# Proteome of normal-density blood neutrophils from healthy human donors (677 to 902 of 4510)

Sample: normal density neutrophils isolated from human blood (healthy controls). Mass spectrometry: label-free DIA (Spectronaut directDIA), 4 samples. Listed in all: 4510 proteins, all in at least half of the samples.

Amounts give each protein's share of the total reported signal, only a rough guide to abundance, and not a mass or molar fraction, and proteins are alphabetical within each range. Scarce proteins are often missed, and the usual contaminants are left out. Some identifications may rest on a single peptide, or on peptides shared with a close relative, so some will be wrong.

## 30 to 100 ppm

| gene name | name |
| --- | --- |
| ABI1 | Abl interactor 1 |
| ABRACL | Costars family protein ABRACL |
| ACAP2 | Arf-GAP with coiled-coil, ANK repeat and PH domain-containing protein 2 |
| ACTR1B | Beta-centractin |
| ADAM8 | Disintegrin and metalloproteinase domain-containing protein 8 |
| ADAR | Double-stranded RNA-specific adenosine deaminase |
| ADD3 | Gamma-adducin |
| ADGRE3 | Adhesion G protein-coupled receptor E3 |
| ADGRE5 | Adhesion G protein-coupled receptor E5 |
| ADGRG3 | Adhesion G protein-coupled receptor G3 |
| ADH5 | Alcohol dehydrogenase class-3 |
| ALOX15 | Polyunsaturated fatty acid lipoxygenase ALOX15 |
| ALYREF | THO complex subunit 4 |
| ANKRD44 | Serine/threonine-protein phosphatase 6 regulatory ankyrin repeat subunit B |
| ANP32B | Acidic leucine-rich nuclear phosphoprotein 32 family member B |
| ANP32E | Acidic leucine-rich nuclear phosphoprotein 32 family member E |
| AP2A1 | AP-2 complex subunit alpha-1 |
| AP2M1 | AP-2 complex subunit mu |
| APPL1 | DCC-interacting protein 13-alpha |
| ARHGEF2 | Rho guanine nucleotide exchange factor 2 |
| ATG3 | Ubiquitin-like-conjugating enzyme ATG3 |
| ATIC | Bifunctional purine biosynthesis protein ATIC |
| ATL3 | Atlastin-3 |
| ATP1A1 | Sodium/potassium-transporting ATPase subunit alpha-1 |
| ATP2A2 | Sarcoplasmic/endoplasmic reticulum calcium ATPase 2 |
| ATP6AP2 | Renin receptor |
| ATP6V1E1 | V-type proton ATPase subunit E 1 |
| ATP6V1G1 | V-type proton ATPase subunit G 1 |
| BID | BH3-interacting domain death agonist |
| CASP1 | Caspase-1 |
| CBL | E3 ubiquitin-protein ligase CBL |
| CD44 | CD44 antigen |
| CD59 | CD59 glycoprotein |
| CDC37 | Hsp90 co-chaperone Cdc37 |
| CHMP4B | Charged multivesicular body protein 4b |
| CKAP4 | Cytoskeleton-associated protein 4 |
| CLEC12A | C-type lectin domain family 12 member A |
| CLTA | Clathrin light chain A |
| COMT | Catechol O-methyltransferase |
| COX4I1 | Cytochrome c oxidase subunit 4 isoform 1, mitochondrial |
| CRLF3 | Cytokine receptor-like factor 3 |
| CTBS | Di-N-acetylchitobiase |
| DDB1 | DNA damage-binding protein 1 |
| DDOST | Dolichyl-diphosphooligosaccharide--protein glycosyltransferase 48 kDa subunit |
| DDX1 | ATP-dependent RNA helicase DDX1 |
| DEF6 | Differentially expressed in FDCP 6 homolog |
| DES | Desmin |
| DHX15 | ATP-dependent RNA helicase DHX15 |
| DLD | Dihydrolipoyl dehydrogenase, mitochondrial |
| DNAJC5 | DnaJ homolog subfamily C member 5 |
| DOCK11 | Dedicator of cytokinesis protein 11 |
| EIF4A3 | Eukaryotic initiation factor 4A-III |
| ENPP7 | Ectonucleotide pyrophosphatase/phosphodiesterase family member 7 |
| EPB41 | Protein 4.1 |
| ERAP1 | Endoplasmic reticulum aminopeptidase 1 |
| ERP44 | Endoplasmic reticulum resident protein 44 |
| ESYT1 | Extended synaptotagmin-1 |
| ETHE1 | Persulfide dioxygenase ETHE1, mitochondrial |
| EVI2B | Protein EVI2B |
| EWSR1 | RNA-binding protein EWS |
| FAH | Fumarylacetoacetase |
| FCAR | Immunoglobulin alpha Fc receptor |
| FCER1G | High affinity immunoglobulin epsilon receptor subunit gamma |
| FCGR2A | Low affinity immunoglobulin gamma Fc region receptor II-a |
| FEN1 | Flap endonuclease 1 |
| FES | Tyrosine-protein kinase Fes/Fps |
| FYB1 | FYN-binding protein 1 |
| GLRX | Glutaredoxin-1 |
| GNAQ | Guanine nucleotide-binding protein G(q) subunit alpha |
| GNAS | Guanine nucleotide-binding protein G(s) subunit alpha isoforms XLas |
| GPD2 | Glycerol-3-phosphate dehydrogenase, mitochondrial |
| GRK6 | G protein-coupled receptor kinase 6 |
| GSTM1 | Glutathione S-transferase Mu 1 |
| H2AC18 | Histone H2A type 2-A |
| H6PD | GDH/6PGL endoplasmic bifunctional protein |
| HCFC1 | Host cell factor 1 |
| HEBP2 | Heme-binding protein 2 |
| HEXA | Beta-hexosaminidase subunit alpha |
| HINT1 | Adenosine 5'-monophosphoramidase HINT1 |
| HLA-A | HLA class I histocompatibility antigen, A alpha chain |
| HMGN1 | Non-histone chromosomal protein HMG-14 |
| HNRNPAB | Heterogeneous nuclear ribonucleoprotein A/B |
| HNRNPDL | Heterogeneous nuclear ribonucleoprotein D-like |
| HNRNPF | Heterogeneous nuclear ribonucleoprotein F |
| HNRNPR | Heterogeneous nuclear ribonucleoprotein R |
| HNRNPUL1 | Heterogeneous nuclear ribonucleoprotein U-like protein 1 |
| HSD17B10 | 3-hydroxyacyl-CoA dehydrogenase type-2 |
| HSPA9 | Stress-70 protein, mitochondrial |
| HSPE1 | 10 kDa heat shock protein, mitochondrial |
| HVCN1 | Voltage-gated hydrogen channel 1 |
| IDE | Insulin-degrading enzyme |
| ILF2 | Interleukin enhancer-binding factor 2 |
| IMPDH1 | Inosine-5'-monophosphate dehydrogenase 1 |
| KCTD12 | BTB/POZ domain-containing protein KCTD12 |
| KRAS | GTPase KRas |
| KRT19 | Keratin, type I cytoskeletal 19 |
| LAMTOR1 | Ragulator complex protein LAMTOR1 |
| LCP2 | Lymphocyte cytosolic protein 2 |
| LGALS1 | Galectin-1 |
| LGALS3BP | Galectin-3-binding protein |
| LRPPRC | Leucine-rich PPR motif-containing protein, mitochondrial |
| LYPLA1 | Acyl-protein thioesterase 1 |
| MAP2K3 | Dual specificity mitogen-activated protein kinase kinase 3 |
| MAPK3 | Mitogen-activated protein kinase 3 |
| MARCKS | Myristoylated alanine-rich C-kinase substrate |
| MATR3 | Matrin-3 |
| MME | Neprilysin |
| MMP25 | Matrix metalloproteinase-25 |
| MOGS | Mannosyl-oligosaccharide glucosidase |
| MS4A3 | Membrane-spanning 4-domains subfamily A member 3 |
| NFKB1 | Nuclear factor NF-kappa-B p105 subunit |
| NNT | NAD(P) transhydrogenase, mitochondrial |
| NQO2 | Ribosyldihydronicotinamide dehydrogenase [quinone] |
| OTUB1 | Ubiquitin thioesterase OTUB1 |
| PA2G4 | Proliferation-associated protein 2G4 |
| PABPC1 | Polyadenylate-binding protein 1 |
| PACSIN2 | Protein kinase C and casein kinase substrate in neurons protein 2 |
| PAFAH1B1 | Platelet-activating factor acetylhydrolase IB subunit beta |
| PAICS | Bifunctional phosphoribosylaminoimidazole carboxylase/phosphoribosylaminoimidazole succinocarboxamide synthetase |
| PAK1 | Serine/threonine-protein kinase PAK 1 |
| PARP14 | Protein mono-ADP-ribosyltransferase PARP14 |
| PARVG | Gamma-parvin |
| PDCD10 | Programmed cell death protein 10 |
| PGK2 | Phosphoglycerate kinase 2 |
| PHB1 | Prohibitin 1 |
| PKN1 | Serine/threonine-protein kinase N1 |
| PLCB2 | 1-phosphatidylinositol 4,5-bisphosphate phosphodiesterase beta-2 |
| PLP2 | Proteolipid protein 2 |
| PPM1B | Protein phosphatase 1B |
| PPP1CB | Serine/threonine-protein phosphatase PP1-beta catalytic subunit |
| PPP3CA | Protein phosphatase 3 catalytic subunit alpha |
| PRDX1 | Peroxiredoxin-1 |
| PRKACA | cAMP-dependent protein kinase catalytic subunit alpha |
| PRPS1 | Ribose-phosphate pyrophosphokinase 1 |
| PSMA3 | Proteasome subunit alpha type-3 |
| PSMB2 | Proteasome subunit beta type-2 |
| PSMB8 | Proteasome subunit beta type-8 |
| PSMC1 | 26S proteasome regulatory subunit 4 |
| PSMC2 | 26S proteasome regulatory subunit 7 |
| PSMC3 | 26S proteasome regulatory subunit 6A |
| PSMC5 | 26S proteasome regulatory subunit 8 |
| PSMC6 | 26S proteasome regulatory subunit 10B |
| PSMD1 | 26S proteasome non-ATPase regulatory subunit 1 |
| PSMD11 | 26S proteasome non-ATPase regulatory subunit 11 |
| PSMD2 | 26S proteasome non-ATPase regulatory subunit 2 |
| PSMD3 | 26S proteasome non-ATPase regulatory subunit 3 |
| PSTPIP1 | Proline-serine-threonine phosphatase-interacting protein 1 |
| PTGES3 | Prostaglandin E synthase 3 |
| PTMA | Prothymosin alpha |
| PXN | Paxillin |
| RAB32 | Ras-related protein Rab-32 |
| RAB6A | Ras-related protein Rab-6A |
| RAB8B | Ras-related protein Rab-8B |
| RAD23B | UV excision repair protein RAD23 homolog B |
| RALY | RNA-binding protein Raly |
| RANBP1 | Ran-specific GTPase-activating protein |
| RBM14 | RNA-binding protein 14 |
| RCC2 | Protein RCC2 |
| RNASET2 | Ribonuclease T2 |
| RPL6 | Large ribosomal subunit protein eL6 |
| RPL7A | Large ribosomal subunit protein eL8 |
| RPS16 | Small ribosomal subunit protein uS9 |
| RPS18 | Small ribosomal subunit protein uS13 |
| RPS2 | Small ribosomal subunit protein uS5 |
| RPS4X | Small ribosomal subunit protein eS4, X isoform |
| RPS6 | Small ribosomal subunit protein eS6 |
| RPS8 | Small ribosomal subunit protein eS8 |
| RPS9 | Small ribosomal subunit protein uS4 |
| RPSA | Small ribosomal subunit protein uS2 |
| RSU1 | Ras suppressor protein 1 |
| RUVBL2 | RuvB-like 2 |
| SAFB2 | Scaffold attachment factor B2 |
| SAR1A | Small COPII coat GTPase SAR1A |
| SARNP | SAP domain-containing ribonucleoprotein |
| SASH3 | SAM and SH3 domain-containing protein 3 |
| SEC23A | Protein transport protein Sec23A |
| SEPTIN11 | Septin-11 |
| SEPTIN7 | Septin-7 |
| SF3B1 | Splicing factor 3B subunit 1 |
| SIPA1 | Signal-induced proliferation-associated protein 1 |
| SLC25A24 | Mitochondrial adenyl nucleotide antiporter SLC25A24 |
| SLC25A5 | ADP/ATP translocase 2 |
| SLC44A2 | Choline transporter-like protein 2 |
| SND1 | Staphylococcal nuclease domain-containing protein 1 |
| SNRNP200 | U5 small nuclear ribonucleoprotein 200 kDa helicase |
| SNRPB/SNRPN | Small nuclear ribonucleoprotein-associated proteins B and B' |
| SNX27 | Sorting nexin-27 |
| SNX3 | Sorting nexin-3 |
| SOD1 | Superoxide dismutase [Cu-Zn] |
| SPN | Leukosialin |
| SRSF2 | Serine/arginine-rich splicing factor 2 |
| SRSF7 | Serine/arginine-rich splicing factor 7 |
| ST13 | Hsc70-interacting protein |
| STBD1 | Starch-binding domain-containing protein 1 |
| STK26 | Serine/threonine-protein kinase 26 |
| STX7 | Syntaxin-7 |
| SUB1 | Activated RNA polymerase II transcriptional coactivator p15 |
| SUMO2 | Small ubiquitin-related modifier 2 |
| SVIL | Supervillin |
| SYNE2 | Nesprin-2 |
| THEMIS2 | Protein THEMIS2 |
| TKFC | Triokinase/FMN cyclase |
| TMED10 | Transmembrane emp24 domain-containing protein 10 |
| TMEM30A | Cell cycle control protein 50A |
| TMX1 | Thioredoxin-related transmembrane protein 1 |
| TOM1 | Target of Myb1 membrane trafficking protein |
| TOP1 | DNA topoisomerase 1 |
| TPP2 | Tripeptidyl-peptidase 2 |
| TPR | Nucleoprotein TPR |
| TRIM25 | E3 ubiquitin/ISG15 ligase TRIM25 |
| TTLL12 | Tubulin--tyrosine ligase-like protein 12 |
| TUBA1C | Tubulin alpha-1C chain |
| TUBB1 | Tubulin beta-1 chain |
| TYMP | Thymidine phosphorylase |
| UBE2I | SUMO-conjugating enzyme UBC9 |
| UBE2L3 | Ubiquitin-conjugating enzyme E2 L3 |
| UBR4 | E3 ubiquitin-protein ligase UBR4 |
| UQCRC1 | Cytochrome b-c1 complex subunit 1, mitochondrial |
| USP5 | Ubiquitin carboxyl-terminal hydrolase 5 |
| VAMP8 | Vesicle-associated membrane protein 8 |
| VDAC1 | Non-selective voltage-gated ion channel VDAC1 |
| VDAC2 | Non-selective voltage-gated ion channel VDAC2 |
| VDAC3 | Non-selective voltage-gated ion channel VDAC3 |
| VNN1 | Pantetheinase |
| VPS26A | Vacuolar protein sorting-associated protein 26A |
| YWHAQ | 14-3-3 protein theta |